== Protein abundance in human HEK293 Flp-In T-REx cells after TRABD or control siRNA (rows 1–314 of 2517) ==

HEK293 Flp-In T-REx cells, a human embryonic kidney-derived line, were grown with light or heavy isotope-labelled arginine and lysine. They were treated for 72 hours with siRNA against TRABD or with a non-targeting control siRNA. The two lysates were mixed in equal amounts, so this list ranks proteins by their combined signal across both conditions. TRABD is a newly described partner of the TOM complex, the main protein import gate in the outer mitochondrial membrane.

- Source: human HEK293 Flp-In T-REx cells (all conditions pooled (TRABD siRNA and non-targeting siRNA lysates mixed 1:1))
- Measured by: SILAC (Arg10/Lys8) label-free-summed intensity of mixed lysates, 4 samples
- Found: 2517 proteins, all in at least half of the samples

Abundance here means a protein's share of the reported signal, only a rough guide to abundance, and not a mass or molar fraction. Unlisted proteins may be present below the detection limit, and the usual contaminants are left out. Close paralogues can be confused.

1. H4C1 Histone H4	4.4%
2. HSPA1A/HSPA1B Heat shock 70 kDa protein 1A	2.5%
3. ENO1 Alpha-enolase	2.1%
4. EEF2 Elongation factor 2	2%
5. HSP90AB1 Heat shock protein HSP 90-beta	1.3%
6. HSP90AA1 Heat shock protein HSP 90-alpha	1.2%
7. CKB Creatine kinase B-type	1.1%
8. EEF1A1 Elongation factor 1-alpha 1	1.1%
9. TPI1 Triosephosphate isomerase	1%
10. GAPDH Glyceraldehyde-3-phosphate dehydrogenase	1%
11. VIM Vimentin	0.95%
12. LDHB L-lactate dehydrogenase B chain	0.9%
13. FASN Fatty acid synthase	0.89%
14. PPIA Peptidyl-prolyl cis-trans isomerase A	0.78%
15. HNRNPA2B1 Heterogeneous nuclear ribonucleoproteins A2/B1	0.77%
16. HSPD1 60 kDa heat shock protein, mitochondrial	0.65%
17. YWHAE 14-3-3 protein epsilon	0.63%
18. ALDOA Fructose-bisphosphate aldolase A	0.61%
19. FLNA Filamin-A	0.61%
20. ATP5F1B ATP synthase F(1) complex subunit beta, mitochondrial	0.59%
21. PRDX1 Peroxiredoxin-1	0.59%
22. HNRNPA1/HNRNPA1L3 Heterogeneous nuclear ribonucleoprotein A1	0.58%
23. NCL Nucleolin	0.56%
24. CCT8 T-complex protein 1 subunit theta	0.54%
25. PFN1 Profilin-1	0.54%
26. RAN GTP-binding nuclear protein Ran	0.53%
27. DHX9 ATP-dependent RNA helicase A	0.51%
28. MDH2 Malate dehydrogenase, mitochondrial	0.51%
29. UBA1 Ubiquitin-like modifier-activating enzyme 1	0.49%
30. HSPA9 Stress-70 protein, mitochondrial	0.48%
31. PARP1 Poly [ADP-ribose] polymerase 1	0.47%
32. TUBB Tubulin beta chain	0.47%
33. HSP90B1 Endoplasmin	0.47%
34. RPL4 Large ribosomal subunit protein uL4	0.46%
35. EEF1G Elongation factor 1-gamma	0.45%
36. PRKDC DNA-dependent protein kinase catalytic subunit	0.45%
37. ATP5F1A ATP synthase F(1) complex subunit alpha, mitochondrial	0.44%
38. PGK1 Phosphoglycerate kinase 1	0.42%
39. RPL6 Large ribosomal subunit protein eL6	0.41%
40. CCT2 T-complex protein 1 subunit beta	0.38%
41. CCT5 T-complex protein 1 subunit epsilon	0.37%
42. RPSA/RPSA2 Small ribosomal subunit protein uS2	0.34%
43. VCP Transitional endoplasmic reticulum ATPase	0.34%
44. CFL1 Cofilin-1	0.33%
45. ACTN4 Alpha-actinin-4	0.33%
46. EIF5A/EIF5AL1 Eukaryotic translation initiation factor 5A-1	0.33%
47. PDIA3 Protein disulfide-isomerase A3	0.32%
48. SFPQ Splicing factor, proline- and glutamine-rich	0.32%
49. RPS3 Small ribosomal subunit protein uS3	0.32%
50. LDHA L-lactate dehydrogenase A chain	0.32%
51. RPS8 Small ribosomal subunit protein eS8	0.32%
52. PA2G4 Proliferation-associated protein 2G4	0.31%
53. RPL7A Large ribosomal subunit protein eL8	0.31%
54. MATR3 Matrin-3	0.3%
55. P4HB Protein disulfide-isomerase	0.3%
56. RPS3A Small ribosomal subunit protein eS1	0.3%
57. KPNB1 Importin subunit beta-1	0.3%
58. TCP1 T-complex protein 1 subunit alpha	0.29%
59. PTBP1 Polypyrimidine tract-binding protein 1	0.29%
60. PRDX6 Peroxiredoxin-6	0.29%
61. HSPA6 Heat shock 70 kDa protein 6	0.29%
62. RPS4X Small ribosomal subunit protein eS4, X isoform	0.29%
63. CALR Calreticulin	0.28%
64. RPL7 Large ribosomal subunit protein uL30	0.27%
65. YWHAZ 14-3-3 protein zeta/delta	0.27%
66. HNRNPM Heterogeneous nuclear ribonucleoprotein M	0.27%
67. PRDX2 Peroxiredoxin-2	0.27%
68. CCT4 T-complex protein 1 subunit delta	0.27%
69. TRIM28 Transcription intermediary factor 1-beta	0.26%
70. CCT3 T-complex protein 1 subunit gamma	0.26%
71. RPLP0 Large ribosomal subunit protein uL10	0.26%
72. TKT Transketolase	0.26%
73. RPL13 Large ribosomal subunit protein eL13	0.26%
74. DYNC1H1 Cytoplasmic dynein 1 heavy chain 1	0.25%
75. CSE1L Exportin-2	0.25%
76. VDAC1 Non-selective voltage-gated ion channel VDAC1	0.25%
77. TAGLN2 Transgelin-2	0.25%
78. MIF Macrophage migration inhibitory factor	0.25%
79. TUBA1B/TUBA4A Tubulin alpha-1B chain	0.24%
80. PCNA Proliferating cell nuclear antigen	0.24%
81. ILF3 Interleukin enhancer-binding factor 3	0.24%
82. PGAM1 Phosphoglycerate mutase 1	0.24%
83. CAND1 Cullin-associated NEDD8-dissociated protein 1	0.24%
84. GART Trifunctional purine biosynthetic protein adenosine-3	0.24%
85. KPNA2 Importin subunit alpha-1	0.24%
86. RPL18 Large ribosomal subunit protein eL18	0.23%
87. CALM3/CALM1/CALM2 Calmodulin-3	0.23%
88. XRCC6 X-ray repair cross-complementing protein 6	0.23%
89. ILF2 Interleukin enhancer-binding factor 2	0.23%
90. EIF4A1 Eukaryotic initiation factor 4A-I	0.22%
91. H2BC13/H2BC18/H2BC15/… Histone H2B type 1-L	0.22%
92. CCT6A T-complex protein 1 subunit zeta	0.22%
93. GLO1 Lactoylglutathione lyase	0.22%
94. CCT7 T-complex protein 1 subunit eta	0.22%
95. C1QBP Complement component 1 Q subcomponent-binding protein, mitochondrial	0.21%
96. CANX Calnexin	0.21%
97. HSPE1 10 kDa heat shock protein, mitochondrial	0.21%
98. RPS7 Small ribosomal subunit protein eS7	0.2%
99. RPS9 Small ribosomal subunit protein uS4	0.2%
100. LRPPRC Leucine-rich PPR motif-containing protein, mitochondrial	0.2%
101. RPL3 Large ribosomal subunit protein uL3	0.2%
102. RPL5 Large ribosomal subunit protein uL18	0.2%
103. TUFM Elongation factor Tu, mitochondrial	0.19%
104. NPM1 Nucleophosmin	0.19%
105. SRSF1 Serine/arginine-rich splicing factor 1	0.19%
106. RPL23 Large ribosomal subunit protein uL14	0.19%
107. IPO5 Importin-5	0.19%
108. SET Protein SET	0.19%
109. VDAC2 Non-selective voltage-gated ion channel VDAC2	0.19%
110. PEBP1 Phosphatidylethanolamine-binding protein 1	0.19%
111. HSPA4 Heat shock 70 kDa protein 4	0.19%
112. OAT Ornithine aminotransferase, mitochondrial	0.18%
113. RPS13 Small ribosomal subunit protein uS15	0.18%
114. DDX21 Nucleolar RNA helicase 2	0.18%
115. DDX17 Probable ATP-dependent RNA helicase DDX17	0.18%
116. DDX3X ATP-dependent RNA helicase DDX3X	0.18%
117. PTGES3 Prostaglandin E synthase 3	0.18%
118. RPS11 Small ribosomal subunit protein uS17	0.18%
119. XRCC5 X-ray repair cross-complementing protein 5	0.18%
120. RPS25 Small ribosomal subunit protein eS25	0.18%
121. KHSRP Far upstream element-binding protein 2	0.18%
122. HNRNPAB Heterogeneous nuclear ribonucleoprotein A/B	0.17%
123. RPLP2 Large ribosomal subunit protein P2	0.17%
124. RPS16 Small ribosomal subunit protein uS9	0.17%
125. RACK1 Small ribosomal subunit protein RACK1	0.17%
126. AHCY Adenosylhomocysteinase	0.17%
127. ACLY ATP-citrate synthase	0.17%
128. GANAB Neutral alpha-glucosidase AB	0.17%
129. RPL10A Large ribosomal subunit protein uL1	0.17%
130. PDIA6 Protein disulfide-isomerase A6	0.17%
131. DDX5 Probable ATP-dependent RNA helicase DDX5	0.16%
132. RPL15 Large ribosomal subunit protein eL15	0.16%
133. CS Citrate synthase, mitochondrial	0.16%
134. RPS2 Small ribosomal subunit protein uS5	0.16%
135. STIP1 Stress-induced-phosphoprotein 1	0.16%
136. RPS18 Small ribosomal subunit protein uS13	0.16%
137. MACROH2A1 Core histone macro-H2A.1	0.16%
138. ACTA1/ACTC1/ACTA2/… Actin, alpha skeletal muscle	0.16%
139. RPS6 Small ribosomal subunit protein eS6	0.15%
140. RPL27 Large ribosomal subunit protein eL27	0.15%
141. PHB1 Prohibitin 1	0.15%
142. PCBP1 Poly(rC)-binding protein 1	0.15%
143. SNRNP200 U5 small nuclear ribonucleoprotein 200 kDa helicase	0.15%
144. GDI2 Rab GDP dissociation inhibitor beta	0.15%
145. PTMA Prothymosin alpha	0.15%
146. LRRC59 Leucine-rich repeat-containing protein 59	0.15%
147. RPL12 Large ribosomal subunit protein uL11	0.15%
148. RPS19 Small ribosomal subunit protein eS19	0.15%
149. EIF3A Eukaryotic translation initiation factor 3 subunit A	0.15%
150. H1-2 Histone H1.2	0.15%
151. RPS12 Small ribosomal subunit protein eS12	0.15%
152. RPS20 Small ribosomal subunit protein uS10	0.15%
153. RPL11 Large ribosomal subunit protein uL5	0.15%
154. RPL23A Large ribosomal subunit protein uL23	0.14%
155. PPP2R1A Serine/threonine-protein phosphatase 2A 65 kDa regulatory subunit A alpha isoform	0.14%
156. PARK7 Parkinson disease protein 7	0.14%
157. RPL24 Large ribosomal subunit protein eL24	0.14%
158. NONO Non-POU domain-containing octamer-binding protein	0.14%
159. PRDX3 Thioredoxin-dependent peroxide reductase, mitochondrial	0.14%
160. RPL31 Large ribosomal subunit protein eL31	0.14%
161. EPRS1 Bifunctional glutamate/proline--tRNA ligase	0.14%
162. ANXA2/ANXA2P2 Annexin A2	0.14%
163. SHMT2 Serine hydroxymethyltransferase, mitochondrial	0.14%
164. LMNB1 Lamin-B1	0.14%
165. NASP Nuclear autoantigenic sperm protein	0.14%
166. RPL27A Large ribosomal subunit protein uL15	0.14%
167. KRT8 Keratin, type II cytoskeletal 8	0.14%
168. PDCD5 Programmed cell death protein 5	0.13%
169. EFTUD2 116 kDa U5 small nuclear ribonucleoprotein component	0.13%
170. RPS5 Small ribosomal subunit protein uS7	0.13%
171. MTHFD1 C-1-tetrahydrofolate synthase, cytoplasmic	0.13%
172. H3C15 Histone H3.2	0.13%
173. RPL8 Large ribosomal subunit protein uL2	0.13%
174. GOT2 Aspartate aminotransferase, mitochondrial	0.13%
175. RPL30 Large ribosomal subunit protein eL30	0.13%
176. PPA1 Inorganic pyrophosphatase	0.13%
177. RPS10 Small ribosomal subunit protein eS10	0.13%
178. SRSF3 Serine/arginine-rich splicing factor 3	0.13%
179. MYL6 Myosin light polypeptide 6	0.13%
180. ANXA5 Annexin A5	0.13%
181. RPL22 Large ribosomal subunit protein eL22	0.13%
182. RANBP1 Ran-specific GTPase-activating protein	0.12%
183. SERBP1 SERPINE1 mRNA-binding protein 1	0.12%
184. PHGDH D-3-phosphoglycerate dehydrogenase	0.12%
185. PRPF8 Pre-mRNA-processing-splicing factor 8	0.12%
186. HSPH1 Heat shock protein 105 kDa	0.12%
187. NACA Nascent polypeptide-associated complex subunit alpha, muscle-specific form	0.12%
188. YWHAQ 14-3-3 protein theta	0.12%
189. DDB1 DNA damage-binding protein 1	0.12%
190. U2AF2 Splicing factor U2AF 65 kDa subunit	0.12%
191. PDIA4 Protein disulfide-isomerase A4	0.12%
192. RPL17 Large ribosomal subunit protein uL22	0.12%
193. G3BP1 Ras GTPase-activating protein-binding protein 1	0.11%
194. SF3B3 Splicing factor 3B subunit 3	0.11%
195. SLC25A5 ADP/ATP translocase 2	0.11%
196. RARS1 Arginine--tRNA ligase, cytoplasmic	0.11%
197. ATP1A1 Sodium/potassium-transporting ATPase subunit alpha-1	0.11%
198. RPL18A Large ribosomal subunit protein eL20	0.11%
199. RPL9 Large ribosomal subunit protein uL6	0.11%
200. VCL Vinculin	0.11%
201. H1-4 Histone H1.4	0.11%
202. RPN1 Dolichyl-diphosphooligosaccharide--protein glycosyltransferase subunit 1	0.11%
203. CAD Multifunctional protein CAD	0.11%
204. SPTAN1 Spectrin alpha chain, non-erythrocytic 1	0.11%
205. PLS3 Plastin-3	0.1%
206. CLIC1 Chloride intracellular channel protein 1	0.1%
207. MYBBP1A Myb-binding protein 1A	0.1%
208. GCN1 Stalled ribosome sensor GCN1	0.1%
209. RPL13A Large ribosomal subunit protein uL13	0.1%
210. IGF2BP1 Insulin-like growth factor 2 mRNA-binding protein 1	0.1%
211. RPS14 Small ribosomal subunit protein uS11	0.1%
212. HSD17B10 3-hydroxyacyl-CoA dehydrogenase type-2	0.1%
213. FKBP4 Peptidyl-prolyl cis-trans isomerase FKBP4	0.1%
214. SND1 Staphylococcal nuclease domain-containing protein 1	0.1%
215. EEF1B2 Elongation factor 1-beta	0.1%
216. PAICS Bifunctional phosphoribosylaminoimidazole carboxylase/phosphoribosylaminoimidazole succinocarboxamide synthetase	0.1%
217. NME2 Nucleoside diphosphate kinase B	0.1%
218. RPL28 Large ribosomal subunit protein eL28	0.1%
219. MARS1 Methionine--tRNA ligase, cytoplasmic	0.1%
220. EIF4G1 Eukaryotic translation initiation factor 4 gamma 1	0.098%
221. TRAP1 Heat shock protein 75 kDa, mitochondrial	0.098%
222. TXN Thioredoxin	0.098%
223. RPL26/RPL26L1 Large ribosomal subunit protein uL24	0.098%
224. HINT1 Adenosine 5'-monophosphoramidase HINT1	0.097%
225. HPRT1 Hypoxanthine-guanine phosphoribosyltransferase	0.096%
226. PHB2 Prohibitin-2	0.096%
227. LTA4H Leukotriene A-4 hydrolase	0.095%
228. PRKCSH Glucosidase 2 subunit beta	0.095%
229. SNRPD3 Small nuclear ribonucleoprotein Sm D3	0.094%
230. XPO1 Exportin-1	0.094%
231. FANCD2 Fanconi anemia group D2 protein	0.094%
232. SLC25A3 Solute carrier family 25 member 3	0.093%
233. RUVBL2 RuvB-like 2	0.093%
234. MCM3 DNA replication licensing factor MCM3	0.091%
235. MDH1 Malate dehydrogenase, cytoplasmic	0.091%
236. EIF3L Eukaryotic translation initiation factor 3 subunit L	0.09%
237. APRT Adenine phosphoribosyltransferase	0.09%
238. RCC2 Protein RCC2	0.09%
239. RSL1D1 Ribosomal L1 domain-containing protein 1	0.088%
240. EIF3C/EIF3CL Eukaryotic translation initiation factor 3 subunit C	0.087%
241. STMN1 Stathmin	0.087%
242. DARS1 Aspartate--tRNA ligase, cytoplasmic	0.087%
243. RUVBL1 RuvB-like 1	0.087%
244. HNRNPA0 Heterogeneous nuclear ribonucleoprotein A0	0.086%
245. ELAVL1 ELAV-like protein 1	0.086%
246. TALDO1 Transaldolase	0.086%
247. UCHL1 Ubiquitin carboxyl-terminal hydrolase isozyme L1	0.085%
248. NOP56 Nucleolar protein 56	0.085%
249. RPL35 Large ribosomal subunit protein uL29	0.085%
250. RPS23 Small ribosomal subunit protein uS12	0.085%
251. COX5A Cytochrome c oxidase subunit 5A, mitochondrial	0.083%
252. PRPF19 Pre-mRNA-processing factor 19	0.083%
253. MCM6 DNA replication licensing factor MCM6	0.083%
254. EIF4A3 Eukaryotic initiation factor 4A-III	0.082%
255. DDX39B Spliceosome RNA helicase DDX39B	0.081%
256. EPPK1 Epiplakin	0.081%
257. EIF3B Eukaryotic translation initiation factor 3 subunit B	0.08%
258. SUB1 Activated RNA polymerase II transcriptional coactivator p15	0.08%
259. VARS1 Valine--tRNA ligase	0.079%
260. MCM7 DNA replication licensing factor MCM7	0.079%
261. RPS17 Small ribosomal subunit protein eS17	0.079%
262. ACTG1 Actin, cytoplasmic 2	0.078%
263. SF3B1 Splicing factor 3B subunit 1	0.076%
264. TOP1 DNA topoisomerase 1	0.076%
265. TLN1 Talin-1	0.076%
266. RPN2 Dolichyl-diphosphooligosaccharide--protein glycosyltransferase subunit 2	0.076%
267. RPL19 Large ribosomal subunit protein eL19	0.076%
268. SRSF2 Serine/arginine-rich splicing factor 2	0.075%
269. IQGAP1 Ras GTPase-activating-like protein IQGAP1	0.075%
270. IMPDH2 Inosine-5'-monophosphate dehydrogenase 2	0.075%
271. IARS1 Isoleucine--tRNA ligase, cytoplasmic	0.075%
272. DDX1 ATP-dependent RNA helicase DDX1	0.075%
273. PNP Purine nucleoside phosphorylase	0.074%
274. HNRNPF Heterogeneous nuclear ribonucleoprotein F	0.074%
275. SUMO2 Small ubiquitin-related modifier 2	0.074%
276. CTPS1 CTP synthase 1	0.074%
277. LARS1 Leucine--tRNA ligase, cytoplasmic	0.074%
278. TBCA Tubulin-specific chaperone A	0.073%
279. EIF3E Eukaryotic translation initiation factor 3 subunit E	0.073%
280. ETFA Electron transfer flavoprotein subunit alpha, mitochondrial	0.073%
281. RPL35A Large ribosomal subunit protein eL33	0.072%
282. RPS24 Small ribosomal subunit protein eS24	0.072%
283. KHDRBS1 KH domain-containing, RNA-binding, signal transduction-associated protein 1	0.071%
284. PSMA6 Proteasome subunit alpha type-6	0.071%
285. PSMD2 26S proteasome non-ATPase regulatory subunit 2	0.07%
286. DHX15 ATP-dependent RNA helicase DHX15	0.07%
287. PSMA4 Proteasome subunit alpha type-4	0.07%
288. ERH Enhancer of rudimentary homolog	0.07%
289. PSMC2 26S proteasome regulatory subunit 7	0.07%
290. NUDC Nuclear migration protein nudC	0.069%
291. SRSF7 Serine/arginine-rich splicing factor 7	0.069%
292. COPA Coatomer subunit alpha	0.069%
293. FUS RNA-binding protein FUS	0.069%
294. SNRPB/SNRPN Small nuclear ribonucleoprotein-associated proteins B and B'	0.068%
295. RANGAP1 Ran GTPase-activating protein 1	0.068%
296. SSRP1 FACT complex subunit SSRP1	0.068%
297. CDK1 Cyclin-dependent kinase 1	0.068%
298. B4DVJ0 Glucose-6-phosphate isomerase	0.067%
299. STRAP Serine-threonine kinase receptor-associated protein	0.066%
300. LMNA Prelamin-A/C	0.066%
301. EIF6 Eukaryotic translation initiation factor 6	0.065%
302. RPL38 Large ribosomal subunit protein eL38	0.065%
303. PSMD11 26S proteasome non-ATPase regulatory subunit 11	0.065%
304. TPM3 Tropomyosin alpha-3 chain	0.065%
305. PPIB Peptidyl-prolyl cis-trans isomerase B	0.064%
306. ESD S-formylglutathione hydrolase	0.064%
307. SUPT16H FACT complex subunit SPT16	0.064%
308. U2AF1/U2AF1L4 Splicing factor U2AF 35 kDa subunit	0.064%
309. DLD Dihydrolipoyl dehydrogenase, mitochondrial	0.064%
310. ATP2A2 Sarcoplasmic/endoplasmic reticulum calcium ATPase 2	0.064%
311. HNRNPL Heterogeneous nuclear ribonucleoprotein L	0.064%
312. EIF2S3/EIF2S3B Eukaryotic translation initiation factor 2 subunit 3	0.064%
313. CBR1 Carbonyl reductase [NADPH] 1	0.064%
314. RPS28 Small ribosomal subunit protein eS28	0.063%

The top of the list is typical of a fast-growing cultured cell line. It is led by histone H4, glycolytic enzymes (ENO1, TPI1, GAPDH, ALDOA, PGK1, LDHB), cytosolic chaperones (HSP70, HSP90, the CCT chaperonin) and translation elongation factors. Mitochondrial proteins such as HSPD1, HSPA9, MDH2 and ATP synthase subunits also rank high, whereas the import-related proteins TOMM34 and TOMM7 sit far down the list. Values are each protein's share of the total signal, not absolute amounts.